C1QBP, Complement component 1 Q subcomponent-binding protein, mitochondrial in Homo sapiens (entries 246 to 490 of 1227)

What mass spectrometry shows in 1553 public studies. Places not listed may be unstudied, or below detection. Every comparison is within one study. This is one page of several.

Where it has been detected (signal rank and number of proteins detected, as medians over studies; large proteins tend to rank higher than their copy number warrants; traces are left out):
GAMG cells  rank 450 of 7000 (2 studies, 380 to 520)
cultured cancer cells  rank 500 of 8300 (1 study)
RCC4 cells  rank 440 of 6300 (1 study)
KG-1 cells  rank 430 of 6000 (1 study)
mature monocyte-derived dendritic cells  rank 340 of 3800 (1 study)
B-ALL cells  rank 240 of 1800 (1 study)
HEL cells  rank 410 of 5500 (1 study)
retinal pigment epithelium  rank 460 of 7100 (1 study)
esophageal epithelium  rank 280 of 2500 (1 study)
transplanted colon organoids  rank 380 of 4700 (1 study)
Huh1 cells  rank 420 of 5900 (2 studies, 210 to 640)
blood outgrowth endothelial cells  rank 510 of 8300 (1 study)
SUP-T1 cells  rank 290 of 2700 (2 studies, 250 to 330)
BEAS-2B cells  rank 280 of 2500 (3 studies, 240 to 610)
colon mucosa  rank 340 of 3700 (4 studies, 300 to 820)
ileum  rank 340 of 3500 (1 study)
SKM-1 cells  rank 440 of 6000 (1 study)
iPSC-derived cardiomyocytes  rank 380 of 4600 (8 studies, middle half 210 to 600)
DU145 cells  rank 450 of 6200 (2 studies, 230 to 660)
HEL92.1.7 cells  rank 430 of 5800 (1 study)
cytotrophoblast progenitor cells  rank 310 of 2900 (1 study)
iPSC-derived midbrain progenitor cells  rank 470 of 6700 (1 study)
DAOY cells  rank 440 of 5900 (2 studies, 400 to 490)
paraganglioma  rank 340 of 3500 (1 study)
SW480 cells  rank 470 of 6500 (9 studies, middle half 300 to 580)
iPSC-derived midbrain dopaminergic neurons  rank 480 of 6800 (2 studies, 230 to 730)
HFE cells  rank 240 of 1700 (1 study)
breast cell lines  rank 290 of 2300 (1 study)
coronary artery endothelial cells  rank 370 of 3900 (4 studies, 190 to 620)
bone marrow  rank 370 of 3800 (2 studies, 120 to 620)
P12-ICHIKAWA cells  rank 340 of 3300 (1 study)
TEX cells  rank 490 of 6800 (1 study)
colon goblet cells  rank 490 of 6800 (1 study)
peripheral blood leukocytes  rank 380 of 4100 (1 study)
SW1463 cells  rank 560 of 8600 (1 study)
umbilical vein endothelial cells  rank 390 of 4100 (6 studies, 220 to 540)
monocyte-derived mature dendritic cells (Homo sapiens with Human alphaherpesvirus 1)  rank 380 of 3900 (1 study)
ME-1 cells  rank 460 of 5800 (1 study)
B cells  rank 300 of 2400 (2 studies, 220 to 380)
induced pluripotent stem cells  rank 510 of 7000 (20 studies, middle half 290 to 680)
VCaP cells  rank 490 of 6300 (2 studies, 200 to 770)
MKN45 cells  rank 300 of 2400 (1 study)
RERF-LC-KJ cells  rank 350 of 3300 (1 study)
placenta barrier model  rank 520 of 7000 (1 study)
epidermal keratinocytes  rank 340 of 2900 (3 studies, 240 to 1700)
adrenal gland  rank 490 of 6300 (3 studies, 420 to 1100)
hTERT RPE-1 cells  rank 520 of 7100 (3 studies, 300 to 950)
monocyte-derived mature dendritic cells  rank 390 of 3900 (1 study)
naive T cells  rank 460 of 5400 (1 study)
Huh7 cells (Homo sapiens with MERS coronavirus)  rank 520 of 6900 (1 study)
N/TERT keratinocytes  rank 430 of 4700 (1 study)
NCI-H2030 cells  rank 470 of 5600 (2 studies, 410 to 540)
stem cell-derived cerebral organoids  rank 470 of 5600 (1 study)
2102Ep cells  rank 360 of 3200 (1 study)
Hs 578T cells  rank 480 of 5800 (1 study)
AsPC-1 cells  rank 400 of 4000 (3 studies, 360 to 610)
JeKo-1 cells  rank 480 of 5500 (1 study)
MKL-1 cells (Homo sapiens with Merkel cell polyomavirus)  rank 400 of 3900 (1 study)
Patu-T cells  rank 340 of 2800 (1 study)
CCRF-CEM cells  rank 390 of 3600 (1 study)
synovial fibroblasts  rank 420 of 4100 (2 studies, 260 to 580)
tumor-associated macrophages  rank 440 of 4700 (2 studies, 140 to 750)
ACHN cells  rank 380 of 3400 (1 study)
teratoma  rank 380 of 3400 (1 study)
NLF cells  rank 390 of 3600 (1 study)
T47D cells  rank 400 of 3800 (7 studies, 70 to 2900)
PSN1 cells  rank 620 of 8900 (1 study)
mature monocyte-derived dendritic cells (Homo sapiens with human herpesvirus 1)  rank 400 of 3800 (1 study)
myocardium  rank 350 of 2800 (1 study)
HCC1937 cells  rank 420 of 4100 (1 study)
NCI-H23 cells  rank 490 of 5400 (2 studies, 410 to 570)
Mono-Mac-6 cells  rank 520 of 6000 (1 study)
adipose-derived stem cells  rank 370 of 3100 (1 study)
pancreatic stellate cells  rank 340 of 2600 (2 studies, 310 to 380)
HUVEC  rank 530 of 6300 (6 studies, 280 to 1100)
keratinocytes  rank 430 of 4100 (6 studies, 120 to 1500)
SF188 cells  rank 350 of 2800 (1 study)
RPE1 cells  rank 420 of 3800 (4 studies, 240 to 1300)
neural progenitor cells  rank 510 of 5700 (5 studies, 200 to 1600)
DLD-1 cells  rank 420 of 3800 (9 studies, middle half 260 to 530)
iPSC-derived astrocytes  rank 560 of 6800 (4 studies, 220 to 1100)
SCaBER cells  rank 500 of 5400 (1 study)
PEER cells  rank 400 of 3400 (1 study)
HPNE cells  rank 480 of 4900 (1 study)
BE(2)-C cells  rank 510 of 5400 (2 studies, 320 to 700)
kidney tubular epithelial cells  rank 660 of 9200 (1 study)
SK-MEL-28 cells  rank 580 of 7000 (2 studies, 440 to 710)
interventricular septum  rank 510 of 5400 (1 study)
glioblastoma tumor  rank 390 of 3100 (1 study)
LM3 cells  rank 510 of 5300 (1 study)
ECRF24 cells  rank 400 of 3300 (1 study)
adrenal medulla  rank 350 of 2400 (1 study)
A1847 cells  rank 470 of 4400 (1 study)
BT-474 cells  rank 540 of 5800 (4 studies, 360 to 1200)
prostate tumor xenograft  rank 270 of 1500 (1 study)
organotypic epidermis  rank 580 of 6700 (1 study)
PeTa cells  rank 430 of 3700 (1 study)
substantia nigra  rank 400 of 3200 (4 studies, 180 to 600)
U-87 MG cells  rank 510 of 5200 (4 studies, 350 to 1800)
heart left ventricle  rank 400 of 3100 (5 studies, 290 to 720)
NCI-H929 cells  rank 660 of 8500 (1 study)
SaOS-2 cells  rank 530 of 5400 (2 studies, 250 to 800)
MM6 cells  rank 560 of 5900 (1 study)
Calu-3 cells  rank 620 of 7400 (2 studies, 580 to 660)
MOLT-16 cells  rank 420 of 3400 (1 study)
ChiPS4 cells  rank 450 of 3900 (1 study)
RPMI-8226 cells  rank 510 of 4900 (3 studies, 480 to 950)
JHOC-5 cells  rank 600 of 6900 (2 studies, 70 to 1100)
KG-1a cells  rank 570 of 6000 (1 study)
T-ALL cells  rank 510 of 4800 (2 studies, 460 to 560)
A549 cells (Homo sapiens with Human adenovirus C serotype 5)  rank 550 of 5600 (1 study)
sensorimotor cortex  rank 420 of 3200 (1 study)
T cells  rank 460 of 3700 (7 studies, 220 to 920)
right atrial appendage  rank 470 of 3900 (1 study)
NUGC-4 cells  rank 360 of 2300 (1 study)
U2OS cells  rank 510 of 4700 (19 studies, middle half 410 to 820)
aortic endothelial cells  rank 590 of 6100 (2 studies, 400 to 780)
HCCLM3 cells  rank 580 of 5800 (1 study)
HBEC3-KT cells  rank 520 of 4600 (1 study)
HaCaT cells  rank 370 of 2300 (10 studies, middle half 260 to 670)
middle temporal gyrus  rank 440 of 3200 (1 study)
peripheral blood mononuclear cells  rank 590 of 5900 (5 studies, 430 to 2400)
A549 cells (Homo sapiens with Simian adenovirus Y25 with Severe acute respiratory syndrome coronavirus 2)  rank 620 of 6400 (1 study)
amniotic fluid cells  rank 360 of 2200 (2 studies, 120 to 600)
cardiac microtissue  rank 440 of 3300 (1 study)
iPSC-derived cortical neurons  rank 570 of 5500 (2 studies, 500 to 640)
A431 cells  rank 610 of 6200 (4 studies, 230 to 1400)
soleus muscle  rank 530 of 4700 (2 studies, 440 to 620)
SUIT-2 cells  rank 370 of 2300 (2 studies, 300 to 440)
ERα-CALUX cells  rank 530 of 4700 (1 study)
cardiac organoids  rank 560 of 5200 (2 studies, 450 to 670)
iPSC-derived podocytes  rank 460 of 3400 (1 study)
LOUCY cells  rank 470 of 3600 (1 study)
left atrium  rank 570 of 5300 (1 study)
CD8+ T cells  rank 380 of 2400 (4 studies, 270 to 460)
glioblastoma stem cells  rank 420 of 2900 (2 studies, 240 to 600)
hepatocyte spheroids  rank 450 of 3200 (3 studies, 290 to 550)
ovarian clear cell carcinoma cells  rank 630 of 6100 (1 study)
Tig120 fibroblasts  rank 480 of 3500 (1 study)
MCF7-TR cells  rank 460 of 3100 (1 study)
glioblastoma  rank 480 of 3400 (8 studies, middle half 270 to 800)
K029A cells  rank 650 of 6300 (1 study)
iPSC-derived myoblasts  rank 620 of 5700 (1 study)
LX-2 cells  rank 700 of 7300 (2 studies, 560 to 850)
gingiva  rank 310 of 1400 (1 study)
monocyte-derived macrophages  rank 590 of 5000 (8 studies, middle half 390 to 850)
HepaRG cells  rank 390 of 2200 (3 studies, 59 to 390)
OECM-1 cells  rank 680 of 6700 (1 study)
Kasumi-1 cells  rank 560 of 4500 (3 studies, 420 to 690)
naive B cells  rank 480 of 3300 (2 studies, 370 to 590)
skeletal muscle organoids  rank 250 of 920 (1 study)
T24 cells  rank 550 of 4400 (4 studies, 230 to 1500)
skeletal muscle fibers  rank 390 of 2200 (7 studies, 160 to 570)
THP-1 cells  rank 570 of 4600 (18 studies, middle half 430 to 830)
OSU-CLL cells  rank 240 of 840 (1 study)
primary hepatocytes  rank 590 of 4900 (3 studies, 160 to 950)
umbilical cord blood  rank 400 of 2200 (1 study)
ABC-1 cells  rank 490 of 3300 (1 study)
bone marrow mesenchymal stromal cells  rank 590 of 4800 (2 studies, 540 to 640)
LPS141 cells  rank 690 of 6600 (1 study)
SUM159PT cells  rank 640 of 5500 (5 studies, 140 to 1400)
Huh-7 Lunet cells  rank 440 of 2700 (1 study)
skin organoid epidermis  rank 720 of 7100 (1 study)
PC-3 and PC-3M cells  rank 440 of 2600 (1 study)
A673 cells  rank 670 of 5900 (2 studies, 520 to 820)
oral squamous cell carcinoma  rank 590 of 4600 (1 study)
NCI-H292 cells  rank 390 of 2000 (1 study)
SNU-C5 cells (Homo sapiens with Escherichia coli)  rank 840 of 9100 (1 study)
H4 neuroglioma cells  rank 520 of 3500 (1 study)
peripheral blood AML blasts  rank 650 of 5500 (1 study)
KURAMOCHI cells  rank 630 of 5100 (1 study)
OVSAHO cells  rank 620 of 5000 (1 study)
Caki-1 cells  rank 520 of 3400 (1 study)
giant cell tumor of bone cells  rank 750 of 7000 (1 study)
C-28/I2 cells  rank 550 of 3800 (1 study)
PC-3 cells  rank 680 of 5800 (10 studies, middle half 570 to 790)
EGI-1 cells  rank 690 of 5800 (1 study)
kidney  rank 470 of 2700 (8 studies, middle half 390 to 610)
MDA-MB-231 cells  rank 590 of 4100 (37 studies, middle half 240 to 850)
HSB-2 cells  rank 530 of 3300 (1 study)
pluripotent stem cell-derived neurons  rank 580 of 4100 (1 study)
SNU-C5 cells  rank 820 of 8000 (1 study)
OE19 cells  rank 520 of 3200 (1 study)
head and neck squamous cell carcinoma tumor  rank 880 of 9200 (1 study)
Caki-2 cells  rank 530 of 3300 (1 study)
ALL-SIL cells  rank 530 of 3300 (1 study)
luminal progenitor cells  rank 710 of 5800 (1 study)
epidermis of skin equivalent  rank 560 of 3700 (1 study)
SK-MEL-2 cells  rank 750 of 6600 (1 study)
brainstem  rank 590 of 4000 (1 study)
1BR3-hTERT cells  rank 800 of 7400 (1 study)
ES-2 cells  rank 650 of 4800 (1 study)
NCI-H838 cells  rank 530 of 3100 (1 study)
thymus  rank 520 of 3100 (1 study)
bone marrow reticulocytes  rank 400 of 1700 (1 study)
colorectal tumor  rank 600 of 4000 (5 studies, 260 to 1100)
PNT1A cells  rank 690 of 5300 (1 study)
pancreatic β-like cell spheroids  rank 460 of 2400 (1 study)
HPDE cells  rank 480 of 2500 (1 study)
stratum corneum  rank 570 of 3500 (1 study)
WPMY-1 cells  rank 530 of 3100 (1 study)
intestinal organoid monolayers (Homo sapiens with microbial community)  rank 770 of 6300 (1 study)
HFFF-TERT fibroblasts (Homo sapiens with human cytomegalovirus)  rank 730 of 5800 (1 study)
MDA-MB-468 cells  rank 720 of 5600 (5 studies, 500 to 1300)
iPSC-derived microglia  rank 670 of 4800 (4 studies, 220 to 1400)
Purkinje cells  rank 570 of 3400 (1 study)
iPSC-derived neural cells  rank 890 of 8300 (1 study)
prostate cancer organoids  rank 840 of 7100 (1 study)
WaGa cells (Homo sapiens with Merkel cell polyomavirus)  rank 640 of 4200 (1 study)
vertebra  rank 750 of 5700 (1 study)
osteosarcoma cells  rank 840 of 7100 (1 study)
skin mast cells  rank 540 of 2900 (1 study)
triple-negative breast cancer cells  rank 480 of 2300 (1 study)
cerebral organoids  rank 730 of 5400 (9 studies, middle half 220 to 1300)
SCC61 cells  rank 580 of 3300 (1 study)
cartilage chondrocytes  rank 560 of 3100 (1 study)
temporal cortex  rank 700 of 4800 (2 studies, 400 to 990)
Calu-3 cells (Homo sapiens with Severe acute respiratory syndrome coronavirus 2)  rank 870 of 7400 (4 studies, 620 to 2500)
brain  rank 690 of 4700 (5 studies, 300 to 1500)
MO3.13 cells  rank 430 of 1800 (4 studies, 28 to 530)
urinary bladder  rank 560 of 3100 (2 studies, 260 to 850)
low-grade serous ovarian cancer cells  rank 590 of 3400 (1 study)
NCI-H660 cells  rank 980 of 9500 (1 study)
ovary  rank 610 of 3600 (2 studies, 490 to 730)
H441 cells  rank 890 of 7600 (3 studies, 350 to 1500)
thyroid gland  rank 650 of 4100 (2 studies, 500 to 810)
trigeminal ganglion  rank 490 of 2300 (1 study)
bone marrow mesenchymal progenitor cells  rank 600 of 3500 (1 study)
A-498 cells  rank 760 of 5300 (2 studies, 550 to 960)
brain microvascular endothelial cells  rank 720 of 4900 (5 studies, 170 to 820)
KM12 cells  rank 770 of 5500 (2 studies, 370 to 1200)
frontal lobe  rank 560 of 3000 (1 study)
trophectoderm-like cells  rank 960 of 8600 (1 study)
Hs 766T cells  rank 510 of 2400 (2 studies, 440 to 580)
Burkitt lymphoma tumor  rank 720 of 4900 (1 study)
MUTZ-3 cells  rank 670 of 4200 (1 study)
OE33 cells  rank 710 of 4600 (2 studies, 160 to 1200)
Huh7 cells (Homo sapiens with SARS coronavirus)  rank 840 of 6500 (1 study)
iPSC-derived macrophages  rank 710 of 4500 (4 studies, 510 to 1000)
craniopharyngioma  rank 630 of 3600 (1 study)
C1R cells  rank 500 of 2200 (1 study)
low-grade serous ovarian carcinoma cell lines  rank 780 of 5500 (1 study)
LS1034 cells  rank 940 of 7900 (1 study)
heart  rank 560 of 2800 (5 studies, 200 to 720)
bone marrow plasma cells  rank 670 of 3900 (1 study)